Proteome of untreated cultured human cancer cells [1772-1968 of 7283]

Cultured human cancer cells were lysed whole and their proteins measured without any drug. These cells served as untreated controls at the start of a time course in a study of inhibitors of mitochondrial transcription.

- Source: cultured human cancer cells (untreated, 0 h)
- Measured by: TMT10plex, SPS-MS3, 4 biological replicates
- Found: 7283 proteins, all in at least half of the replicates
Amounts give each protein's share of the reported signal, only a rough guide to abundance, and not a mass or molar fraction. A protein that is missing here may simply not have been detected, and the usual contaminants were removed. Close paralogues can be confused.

Rank	Gene name	Protein	Amount (ppm)
1772	OGFR	Opioid growth factor receptor	110
1773	TRAPPC8	Trafficking protein particle complex subunit 8	110
1774	SUCLG2	Succinate--CoA ligase [GDP-forming] subunit beta, mitochondrial	110
1775	ALDH9A1	4-trimethylaminobutyraldehyde dehydrogenase	110
1776	TWF2	Twinfilin-2	110
1777	H1-3	Histone H1.3	110
1778	SMU1	WD40 repeat-containing protein SMU1	110
1779	NDUFA2	NADH dehydrogenase [ubiquinone] 1 alpha subcomplex subunit 2	110
1780	PIBF1	Progesterone-induced-blocking factor 1	110
1781	DNAJC8	DnaJ homolog subfamily C member 8	110
1782	TRMT6	tRNA (adenine(58)-N(1))-methyltransferase non-catalytic subunit TRM6	110
1783	PRMT1	Protein arginine N-methyltransferase 1	110
1784	ERAP1	Endoplasmic reticulum aminopeptidase 1	110
1785	CUL1	Cullin-1	110
1786	EIF2AK4	eIF-2-alpha kinase GCN2	110
1787	UPF3B	Regulator of nonsense transcripts 3B	110
1788	HOOK3	Protein Hook homolog 3	110
1789	CASC3	Protein CASC3	110
1790	BID	BH3-interacting domain death agonist	110
1791	SEC11A	Signal peptidase complex catalytic subunit SEC11A	110
1792	CKS2	Cyclin-dependent kinases regulatory subunit 2	110
1793	MEIS1	Homeobox protein Meis1	110
1794	NME4	Nucleoside diphosphate kinase, mitochondrial	110
1795	CARS2	Probable cysteine--tRNA ligase, mitochondrial	110
1796	NUP107	Nuclear pore complex protein Nup107	110
1797	CCDC47	PAT complex subunit CCDC47	110
1798	GNG5	Guanine nucleotide-binding protein G(I)/G(S)/G(O) subunit gamma-5	110
1799	RAP1GDS1	Rap1 GTPase-GDP dissociation stimulator 1	110
1800	KIF21A	Kinesin-like protein KIF21A	110
1801	NELFA	Negative elongation factor A	110
1802	DHFR	Dihydrofolate reductase	110
1803	RPS14	Small ribosomal subunit protein uS11	110
1804	NAA25	N-alpha-acetyltransferase 25, NatB auxiliary subunit	110
1805	CBX8	Chromobox protein homolog 8	110
1806	THOC5	THO complex subunit 5	110
1807	GTPBP6	Putative GTP-binding protein 6	110
1808	PFDN1	Prefoldin subunit 1	110
1809	GPATCH8	G patch domain-containing protein 8	110
1810	DPM1	Dolichol-phosphate mannosyltransferase subunit 1	110
1811	SPAST	Spastin	110
1812	POLE	DNA polymerase epsilon catalytic subunit A	110
1813	NCOA5	Nuclear receptor coactivator 5	110
1814	BCR	Breakpoint cluster region protein	110
1815	HSPA14	Heat shock 70 kDa protein 14	110
1816	NUP88	Nuclear pore complex protein Nup88	110
1817	GNL3L	Guanine nucleotide-binding protein-like 3-like protein	110
1818	RAD21	Double-strand-break repair protein rad21 homolog	100
1819	VPS35	Vacuolar protein sorting-associated protein 35	100
1820	EPS15	Epidermal growth factor receptor substrate 15	100
1821	TANC1	Protein TANC1	100
1822	GNE	Bifunctional UDP-N-acetylglucosamine 2-epimerase/N-acetylmannosamine kinase	100
1823	SETX	Probable helicase senataxin	100
1824	SOD2	Superoxide dismutase [Mn], mitochondrial	100
1825	ARHGAP28	Rho GTPase-activating protein 28	100
1826	CYCS	Cytochrome c	100
1827	MTCH2	Mitochondrial carrier homolog 2	100
1828	FAM162A	Protein FAM162A	100
1829	BCL9L	B-cell CLL/lymphoma 9-like protein	100
1830	CIP2A	Protein CIP2A	100
1831	FAM136A	Protein FAM136A	100
1832	WAC	WW domain-containing adapter protein with coiled-coil	100
1833	HSPBP1	Hsp70-binding protein 1	100
1834	NFAT5	Nuclear factor of activated T-cells 5	100
1835	IFIT1	Antiviral innate immune response effector IFIT1	100
1836	NDUFV1	NADH dehydrogenase [ubiquinone] flavoprotein 1, mitochondrial	100
1837	WIZ	WIZ zinc finger	100
1838	BLVRB	Flavin reductase (NADPH)	100
1839	SDAD1	Protein SDA1 homolog	100
1840	UFC1	Ubiquitin-fold modifier-conjugating enzyme 1	100
1841	POLA1	DNA polymerase alpha catalytic subunit	100
1842	APLP2	Amyloid beta precursor like protein 2	100
1843	PCNT	Pericentrin	100
1844	CISD1	CDGSH iron-sulfur domain-containing protein 1	100
1845	SH3BGRL	Adapter SH3BGRL	100
1846	WWC2	Protein WWC2	100
1847	C9orf78	Splicing factor C9orf78	100
1848	UTP18	U3 small nucleolar RNA-associated protein 18 homolog	100
1849	GTF3C5	General transcription factor 3C polypeptide 5	100
1850	TXNL1	Thioredoxin-like protein 1	100
1851	LTN1	E3 ubiquitin-protein ligase listerin	100
1852	BIRC6	Dual E2 ubiquitin-conjugating enzyme/E3 ubiquitin-protein ligase BIRC6	100
1853	DHX8	ATP-dependent RNA helicase DHX8	100
1854	IFT81	Intraflagellar transport protein 81 homolog	100
1855	YBEY	Endoribonuclease YbeY	100
1856	INPPL1	Phosphatidylinositol 3,4,5-trisphosphate 5-phosphatase 2	100
1857	MRPL39	Large ribosomal subunit protein mL39	100
1858	ACAD9	Complex I assembly factor ACAD9, mitochondrial	100
1859	ADI1	Acireductone dioxygenase	100
1860	COPS6	COP9 signalosome complex subunit 6	100
1861	TMF1	TATA element modulatory factor	100
1862	ISG20L2	Interferon-stimulated 20 kDa exonuclease-like 2	100
1863	MCCC1	Methylcrotonoyl-CoA carboxylase subunit alpha, mitochondrial	100
1864	STK26	Serine/threonine-protein kinase 26	100
1865	NCK1	SH2/SH3 adapter protein NCK1	100
1866	PIR	Pirin	100
1867	PPIH	Peptidyl-prolyl cis-trans isomerase H	100
1868	MOGS	Mannosyl-oligosaccharide glucosidase	100
1869	MRM3	rRNA methyltransferase 3, mitochondrial	100
1870	URB2	Unhealthy ribosome biogenesis protein 2 homolog	100
1871	DMAP1	DNA methyltransferase 1-associated protein 1	100
1872	GBF1	Golgi-specific brefeldin A-resistance guanine nucleotide exchange factor 1	100
1873	CCDC9	Coiled-coil domain containing 9	100
1874	USP47	Ubiquitin carboxyl-terminal hydrolase 47	100
1875	CERT1	Ceramide transfer protein	100
1876	INTS6	Integrator complex subunit 6	100
1877	ZNF644	Zinc finger protein 644	100
1878	ZCCHC9	Zinc finger CCHC domain-containing protein 9	100
1879	MAPK14	Mitogen-activated protein kinase 14	100
1880	IPO11	Importin-11	100
1881	TFG	Protein TFG	100
1882	SUPV3L1	ATP-dependent RNA helicase SUPV3L1, mitochondrial	100
1883	AIP	AH receptor-interacting protein	100
1884	PRKAR1A	cAMP-dependent protein kinase type I-alpha regulatory subunit	100
1885	RPN2	Dolichyl-diphosphooligosaccharide--protein glycosyltransferase subunit 2	100
1886	RABL6	Rab-like protein 6	100
1887	TRPT1	tRNA 2'-phosphotransferase 1	100
1888	SSR4	Translocon-associated protein subunit delta	100
1889	GBE1	1,4-alpha-glucan-branching enzyme	100
1890	NAMPT	Nicotinamide phosphoribosyltransferase	100
1891	MTX2	Metaxin-2	100
1892	EARS2	Nondiscriminating glutamyl-tRNA synthetase EARS2, mitochondrial	100
1893	MTCL2	Microtubule cross-linking factor 2	100
1894	TRIM26	Tripartite motif-containing protein 26	100
1895	CCDC12	Coiled-coil domain-containing protein 12	100
1896	TRIM24	Transcription intermediary factor 1-alpha	100
1897	GPD2	Glycerol-3-phosphate dehydrogenase, mitochondrial	100
1898	PTRHD1	Putative peptidyl-tRNA hydrolase PTRHD1	100
1899	DHX38	Pre-mRNA-splicing factor ATP-dependent RNA helicase PRP16	100
1900	RANBP1	Ran-specific GTPase-activating protein	100
1901	SDSL	Serine dehydratase-like	99
1902	ENSA	Alpha-endosulfine	99
1903	GEMIN6	Gem-associated protein 6	99
1904	PDHX	Pyruvate dehydrogenase protein X component, mitochondrial	99
1905	NDUFA6	NADH dehydrogenase [ubiquinone] 1 alpha subcomplex subunit 6	99
1906	WDR74	WD repeat-containing protein 74	99
1907	MESD	LRP chaperone MESD	99
1908	UBA3	NEDD8-activating enzyme E1 catalytic subunit	99
1909	GOLPH3	Golgi phosphoprotein 3	99
1910	SETDB1	Histone-lysine N-methyltransferase SETDB1	99
1911	SLC25A12	Electrogenic aspartate/glutamate antiporter SLC25A12, mitochondrial	99
1912	TBCD	Tubulin-specific chaperone D	99
1913	OTUD7B	OTU domain-containing protein 7B	98
1914	CD2BP2	CD2 antigen cytoplasmic tail-binding protein 2	98
1915	SIRT5	NAD-dependent protein deacylase sirtuin-5, mitochondrial	98
1916	PARD3	Partitioning defective 3 homolog	98
1917	APPL1	DCC-interacting protein 13-alpha	98
1918	SAMD1	Sterile alpha motif domain-containing protein 1	98
1919	UCK2	Uridine-cytidine kinase 2	98
1920	CHMP1A	Charged multivesicular body protein 1a	98
1921	SPATS2	Spermatogenesis-associated serine-rich protein 2	98
1922	VPS4A	Vacuolar protein sorting-associated protein 4A	98
1923	GINS3	DNA replication complex GINS protein PSF3	98
1924	DNAJB1	DnaJ homolog subfamily B member 1	98
1925	CDC42BPA	Serine/threonine-protein kinase MRCK alpha	98
1926	SIN3B	Paired amphipathic helix protein Sin3b	98
1927	AFF4	AF4/FMR2 family member 4	97
1928	CDC73	Parafibromin	97
1929	SF3B6	Splicing factor 3B subunit 6	97
1930	PEX19/DCAF8	Peroxisomal biogenesis factor 19	97
1931	MKLN1	Muskelin	97
1932	ARPC1A	Actin related protein 2/3 complex subunit 1A	97
1933	FHL2	Four and a half LIM domains protein 2	97
1934	SRCIN1	SRC kinase signaling inhibitor 1	97
1935	PANK4	4'-phosphopantetheine phosphatase	97
1936	WDR48	WD repeat-containing protein 48	96
1937	PEF1	Peflin	96
1938	CDK4	Cyclin-dependent kinase 4	96
1939	VPS18	Vacuolar protein sorting-associated protein 18 homolog	96
1940	NFX1	Transcriptional repressor NF-X1	96
1941	MYEF2	Myelin expression factor 2	96
1942	EMC8	ER membrane protein complex subunit 8	96
1943	KCTD15	BTB/POZ domain-containing protein KCTD15	96
1944	ABCD3	ATP-binding cassette sub-family D member 3	96
1945	EIF4H	Eukaryotic translation initiation factor 4H	96
1946	BRAT1	Integrator complex assembly factor BRAT1	96
1947	YBX2	Y-box-binding protein 2	96
1948	SBNO1	Protein strawberry notch homolog 1	96
1949	MRPS35	Small ribosomal subunit protein mS35	96
1950	ORC2	Origin recognition complex subunit 2	96
1951	PLD3	5'-3' exonuclease PLD3	96
1952	POLR1D	DNA-directed RNA polymerases I and III subunit RPAC2	96
1953	PSMB3	Proteasome subunit beta type-3	96
1954	BCCIP	BRCA2 and CDKN1A-interacting protein	96
1955	FSAF1	40S small subunit processome assembly factor 1	95
1956	DVL2	Segment polarity protein dishevelled homolog DVL-2	95
1957	RPP30	Ribonuclease P protein subunit p30	95
1958	L2HGDH	L-2-hydroxyglutarate dehydrogenase, mitochondrial	95
1959	RIN1	Ras and Rab interactor 1	95
1960	NT5C2	Cytosolic purine 5'-nucleotidase	95
1961	MAPKAPK2	MAP kinase-activated protein kinase 2	95
1962	UTP3	Something about silencing protein 10	95
1963	VPS33A	Vacuolar protein sorting-associated protein 33A	95
1964	DHX29	ATP-dependent RNA helicase DHX29	95
1965	HERC2	E3 ubiquitin-protein ligase HERC2	95
1966	SPECC1	Cytospin-B	95
1967	EEF1A2	Elongation factor 1-alpha 2	95
1968	EHBP1	EH domain-binding protein 1	95